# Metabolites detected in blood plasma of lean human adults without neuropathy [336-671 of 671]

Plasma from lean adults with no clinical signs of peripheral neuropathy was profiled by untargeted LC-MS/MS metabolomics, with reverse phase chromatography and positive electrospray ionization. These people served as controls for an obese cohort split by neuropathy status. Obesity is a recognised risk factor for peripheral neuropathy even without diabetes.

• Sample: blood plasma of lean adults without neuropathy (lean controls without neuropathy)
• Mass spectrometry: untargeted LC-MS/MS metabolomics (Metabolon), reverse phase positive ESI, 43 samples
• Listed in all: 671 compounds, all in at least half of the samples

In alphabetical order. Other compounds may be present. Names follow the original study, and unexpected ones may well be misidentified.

• FAD — seen in 32 of 43
• Fibrinopeptide B (1-13) (tentative) — seen in 27 of 43
• Formiminoglutamic acid
• Fructose
• Fructosyllysine
• Fumaric acid
• Galactonic acid — seen in 42 of 43
• gamma-Carboxyglutamic acid — seen in 39 of 43
• gamma-CEHC
• gamma-CEHC glucuronide (tentative) — seen in 26 of 43
• gamma-Glutamyl-2-aminobutyric acid — seen in 33 of 43
• gamma-Glutamyl-epsilon-lysine — seen in 38 of 43
• gamma-Glutamylcitrulline (tentative)
• gamma-Glutamylglutamic acid — seen in 40 of 43
• gamma-Glutamylglutamine
• gamma-Glutamylglycine
• gamma-Glutamylhistidine
• gamma-Glutamylisoleucine (tentative)
• gamma-Glutamylleucine
• gamma-Glutamyllysine
• gamma-Glutamylmethionine
• gamma-Glutamylphenylalanine — seen in 40 of 43
• gamma-Glutamylthreonine
• gamma-Glutamyltryptophan — seen in 31 of 43
• gamma-Glutamyltyrosine — seen in 28 of 43
• gamma-Glutamylvaline
• gamma-Tocopherol or beta-Tocopherol
• Gentisic acid — seen in 42 of 43
• Gluconic acid
• Glucose
• Glucuronic acid
• Glutamic acid
• Glutamine
• Glutaric acid
• Glyceric acid
• Glycerol
• Glycerophosphocholine
• Glycerophosphoethanolamine
• Glycerophosphoglycerol — seen in 32 of 43
• Glycerophosphoinositol (tentative) — seen in 28 of 43
• Glycine
• Glycochenodeoxycholic acid
• Glycochenodeoxycholic acid 3-sulfate — seen in 41 of 43
• Glycochenodeoxycholic acid glucuronide — seen in 37 of 43
• Glycocholenic acid sulfate (tentative)
• Glycocholic acid
• Glycodeoxycholic acid — seen in 38 of 43
• Glycodeoxycholic acid 3-sulfate — seen in 41 of 43
• Glycohyocholic acid — seen in 31 of 43
• Glycolithocholic acid sulfate (tentative)
• Glycomuricholic acid (tentative) — seen in 37 of 43
• Glycoursodeoxycholic acid — seen in 41 of 43
• Guaiacol sulfate
• Guanidinosuccinic acid — seen in 33 of 43
• Guanidoacetic acid — seen in 32 of 43
• Gulonic acid (tentative)
• Heme — seen in 33 of 43
• Hercynine (tentative) — seen in 35 of 43
• Hexadecanedioic acid
• Hexanoylglutamine — seen in 40 of 43
• Hippuric acid
• Histidine
• Homoarginine
• Homocitrulline — seen in 41 of 43
• Homostachydrine (tentative)
• Hydantoin-5-propionic acid
• Hydroquinone sulfate — seen in 33 of 43
• Hydroxy-CMPF (tentative)
• Hydroxyasparagine (tentative)
• Hydroxytrimethyllysine (tentative)
• Hyocholic acid — seen in 39 of 43
• Hypoxanthine
• Ibuprofen — seen in 34 of 43
• Imidazolelactic acid
• Imidazolepropionic acid — seen in 38 of 43
• Iminodiacetic acid
• IMP — seen in 37 of 43
• Indole-3-carboxaldehyde
• Indoleacetic acid
• Indolelactic acid
• Indolepropionic acid
• Indoxyl sulfate
• Inosine
• Isobutyrylglycine — seen in 42 of 43
• Isocitric acid — seen in 35 of 43
• Isocitric lactone — seen in 39 of 43
• Isoleucine
• Isoursodeoxycholic acid
• Isovaleric acid
• Isovalerylglycine — seen in 41 of 43
• Kynurenic acid
• Kynurenine
• Lactic acid
• Lanthionine — seen in 34 of 43
• Leucine
• Leucylalanine — seen in 36 of 43
• Leucylphenylalanine or Isoleucylphenylalanine — seen in 23 of 43
• Levulinic acid — seen in 25 of 43
• Linoleic acid
• Linoleoyl ethanolamide — seen in 39 of 43
• Linoleoylcholine (tentative)
• Lithocholic acid sulfate — seen in 34 of 43
• LPA 18:2 (tentative)
• LPG 16:0 (tentative)
• LPG 18:2 (tentative)
• LPS 18:0 (tentative)
• LPS 18:1 — seen in 41 of 43
• Lysine
• Maleic acid
• Malic acid
• Malonic acid
• Maltose
• Maltotetraose — seen in 40 of 43
• Maltotriose
• Mannitol or Sorbitol
• Mannonic acid (tentative)
• Mannose
• Metabolonic lactone sulfate
• Methionine
• Methionine sulfone
• Methionine sulfoxide
• Methyl 4-hydroxybenzoate sulfate
• Methyl glucopyranoside
• Methyl indole-3-acetate — seen in 25 of 43
• Methylmalonic acid
• Methylsuccinic acid
• myo-Inositol
• Myristic acid
• N,N,N-Trimethyl-alanylproline betaine
• N,N-Dimethylalanine — seen in 35 of 43
• N-Acetyl-1-methylhistidine (tentative) — seen in 25 of 43
• N-Acetyl-2-aminooctanoic acid (tentative)
• N-Acetyl-beta-alanine
• N-Acetylalanine
• N-Acetylalliin — seen in 25 of 43
• N-Acetylarginine
• N-Acetylasparagine — seen in 42 of 43
• N-Acetylaspartic acid
• N-Acetylcarnosine
• N-Acetylglucosamine or N-Acetylgalactosamine — seen in 41 of 43
• N-Acetylglucosaminylasparagine — seen in 28 of 43
• N-Acetylglutamic acid
• N-Acetylglutamine
• N-Acetylglycine
• N-Acetylhistidine — seen in 42 of 43
• N-Acetylisoputreanine
• N-Acetylleucine — seen in 34 of 43
• N-Acetylmethionine
• N-Acetylneuraminic acid
• N-Acetylphenylalanine
• N-Acetylputrescine
• N-Acetylserine
• N-Acetyltaurine
• N-Acetylthreonine
• N-Acetyltryptophan — seen in 42 of 43
• N-Acetyltyrosine — seen in 30 of 43
• N-Acetylvaline
• N-Carbamoylaspartic acid — seen in 38 of 43
• N-delta-Acetylornithine
• N-Formylanthranilic acid — seen in 30 of 43
• N-Formylmethionine
• N-Methylhydroxyproline (tentative) — seen in 23 of 43
• N-Methylpipecolic acid
• N-Methylproline
• N-Methyltaurine — seen in 28 of 43
• N-Oleoylserine — seen in 41 of 43
• N-Oleoyltaurine — seen in 40 of 43
• N-Oxalylglycine
• N-Palmitoylglycine
• N-Palmitoylserine — seen in 26 of 43
• N-Palmitoyltaurine — seen in 25 of 43
• N-Stearoyltaurine — seen in 38 of 43
• N1-Acetylspermidine or N8-Acetylspermidine — seen in 42 of 43
• N1-Methyl-2-pyridone-5-carboxamide
• N2,N2-Dimethylguanosine
• N2,N5-Diacetylornithine — seen in 33 of 43
• N2-Acetyl-N6-methyllysine — seen in 27 of 43
• N2-Acetyllysine — seen in 30 of 43
• N4-Acetylcytidine
• N6,N6,N6-Trimethyllysine
• N6,N6-Dimethyllysine
• N6-Acetyllysine
• N6-Carbamoylthreonyladenosine
• N6-Methyllysine
• N6-Succinyladenosine — seen in 26 of 43
• Nicotinamide
• Nonadecanoic acid
• Nonanoic acid
• O-Acetylhomoserine — seen in 40 of 43
• O-Sulfotyrosine
• Octadecadienedioic acid (tentative)
• Octadecanedioic acid
• Octadecenedioic acid (tentative)
• Oleamide
• Oleic acid or Vaccenic acid
• Oleoyl ethanolamide
• Oleoylcholine
• Ornithine
• Orotic acid
• Orotidine
• Oxalic acid
• Oxindole — seen in 41 of 43
• p-Cresol glucuronide (tentative)
• p-Cresol sulfate
• Palmitic acid
• Palmitoleic acid
• Palmitoyl ethanolamide
• Palmitoylcholine
• Pantoic acid — seen in 40 of 43
• Pantothenic acid
• Paraxanthine — seen in 37 of 43
• PE-Cer 18:1;O2/16:0 — seen in 39 of 43
• Pentadecanoic acid
• Pentonic acid (tentative)
• Perfluorooctanesulfonic acid
• Perfluorooctanoic acid
• PG 18:0/18:1 — seen in 42 of 43
• Phenol sulfate
• Phenylacetylglutamic acid — seen in 30 of 43
• Phenylacetylglutamine
• Phenylalanine
• Phenylalanylphenylalanine — seen in 26 of 43
• Phenylalanyltryptophan
• Phenyllactic acid
• Phenylpyruvic acid — seen in 40 of 43
• Phosphate
• Phosphocholine
• Phosphoethanolamine
• Phytanic acid
• Picolinic acid — seen in 35 of 43
• Picolinoylglycine — seen in 33 of 43
• Pimeloylcarnitine or 3-Methyladipoylcarnitine — seen in 38 of 43
• Pipecolic acid
• Piperine
• Pregnanediol-3-glucuronide — seen in 41 of 43
• Pregnenediol sulfate (tentative)
• Pregnenetriol disulfate (tentative)
• Pregnenetriol sulfate (tentative)
• Pregnenolone sulfate — seen in 32 of 43
• Pristanic acid — seen in 37 of 43
• Pro-Hyp-Pro
• Proline
• Prolylglycine — seen in 24 of 43
• Propionylglycine — seen in 42 of 43
• PS 18:0/20:4 — seen in 38 of 43
• PS 18:0_18:1
• Pseudouridine
• Pyridoxal — seen in 38 of 43
• Pyroglutamic acid
• Pyroglutamine (tentative)
• Pyrraline — seen in 35 of 43
• Pyruvic acid
• Quinic acid — seen in 40 of 43
• Quinolinic acid — seen in 30 of 43
• Retinal
• Retinol
• Ribitol
• Ribonic acid
• Ribulonic acid or Xylulonic acid or Lyxonic acid (tentative) — seen in 40 of 43
• S-Adenosylhomocysteine — seen in 36 of 43
• S-Allylcysteine — seen in 35 of 43
• S-Methylcysteine
• S-Methylcysteine sulfoxide
• S-Sulfocysteine
• Saccharin — seen in 31 of 43
• Salicylic acid
• Salicyluric acid
• Sarcosine
• Sebacic acid — seen in 41 of 43
• Sedoheptulose — seen in 31 of 43
• Serine
• Serotonin — seen in 40 of 43
• SPB 16:1;O2 (tentative) — seen in 23 of 43
• Spermidine
• Spermine — seen in 29 of 43
• Sphingadienine — seen in 40 of 43
• Sphinganine
• Sphinganine 1-phosphate
• Sphingosine
• Sphingosine 1-phosphate
• Stachydrine
• Stearic acid
• Stearidonic acid
• Stearoyl ethanolamide
• Stearoylcholine (tentative) — seen in 42 of 43
• Suberic acid — seen in 35 of 43
• Succinic acid
• Succinimide
• Succinoyltaurine
• Succinylcarnitine — seen in 40 of 43
• Sucrose — seen in 34 of 43
• Sulfate (tentative)
• Tartronic acid
• Taurine
• Taurochenodeoxycholic acid — seen in 41 of 43
• Taurochenodeoxycholic acid 3-sulfate — seen in 23 of 43
• Taurocholenate sulfate (tentative)
• Taurocholic acid — seen in 27 of 43
• Taurodeoxycholic acid — seen in 37 of 43
• Taurodeoxycholic acid 3-sulfate — seen in 29 of 43
• Taurolithocholic acid 3-sulfate — seen in 42 of 43
• Tetradecadienedioic acid (tentative) — seen in 36 of 43
• Tetradecanedioic acid
• Theobromine
• Theophylline — seen in 42 of 43
• Thioproline
• Threonic acid
• Threonine
• Thymol sulfate — seen in 40 of 43
• Thyroxine
• Tiglylcarnitine — seen in 40 of 43
• trans-2-Hexenoylglycine — seen in 30 of 43
• trans-4-Hydroxyproline
• Tridecenedioic acid (tentative)
• Trigonelline
• Trimethylamine N-oxide
• Tryptophan
• Tryptophan betaine
• Tyramine O-sulfate — seen in 29 of 43
• Tyrosine
• Umbelliferone sulfate — seen in 27 of 43
• Undecanedioic acid — seen in 32 of 43
• Uracil — seen in 41 of 43
• Urea
• Uric acid
• Uridine
• Urocanic acid
• Ursodeoxycholic acid — seen in 23 of 43
• Valine
• Valylglycine — seen in 39 of 43
• Vanillactic acid — seen in 26 of 43
• Vanilloylglycine — seen in 22 of 43
• Vanillylmandelic acid
• Xanthine
• Xanthurenic acid — seen in 30 of 43
• Xylose — seen in 29 of 43